Saccharomyces cerevisiae GAA1, GPI transamidase component GAA1

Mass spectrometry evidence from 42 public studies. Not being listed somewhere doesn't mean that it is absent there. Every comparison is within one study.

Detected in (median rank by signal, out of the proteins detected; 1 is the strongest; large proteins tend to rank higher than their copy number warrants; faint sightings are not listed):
• cultured cells  #2100 of 3800 (33 studies, middle half 1500 to 2200)
• meiotic cells  #1800 of 2600 (1 study)

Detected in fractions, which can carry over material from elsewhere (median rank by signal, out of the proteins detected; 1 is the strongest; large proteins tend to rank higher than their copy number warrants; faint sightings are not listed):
• cultured cells, vacuolar membrane  #350 of 2600 (1 study)
• cultured cells, mitochondria  #540 of 3000 (1 study)
• cultured cells, insoluble fraction  #630 of 3300 (1 study)
• cultured cells, nucleus  #680 of 3400 (1 study)
• cultured cells, 6,000 g pellet  #860 of 4000 (1 study)

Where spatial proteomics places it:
• endoplasmic reticulum  yeast cells

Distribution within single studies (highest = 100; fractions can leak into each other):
• fractions of cultured cells: ER membranes, Rtn1 immunoisolation 100, carbonate-washed membranes 16, crude membranes 8, whole 5
• fractions of cultured cells: 6,000 g pellet 100, 1,000 g pellet 60, 3,000 g pellet 58, 12,000 g pellet 36, down to 24,000 g pellet 9

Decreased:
• clarified lysate of Saccharomyces cerevisiae BY4742 cells from log-phase culture; desiccated and rehydrated soluble fraction vs total lysate: quantified only in total lysate (n=3)
• Saccharomyces cerevisiae cells; strain YSy764 vs wild-type BY4741, both in SCG medium: 1.6x (n=3)